**AGPAT1, 1-acyl-sn-glycerol-3-phosphate acyltransferase, Macaca fascicularis [G7P2Q6]**

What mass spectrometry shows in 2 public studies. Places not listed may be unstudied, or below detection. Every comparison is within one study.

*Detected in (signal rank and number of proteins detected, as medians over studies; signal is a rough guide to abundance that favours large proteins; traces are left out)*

- spinal cord	no. 3400 of 5200 (1 study)
- cerebral cortex	no. 3600 of 5300 (1 study)

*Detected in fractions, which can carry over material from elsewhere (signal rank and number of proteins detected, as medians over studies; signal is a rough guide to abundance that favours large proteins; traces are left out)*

- cerebral cortex, synaptosomes	no. 2200 of 7900 (1 study)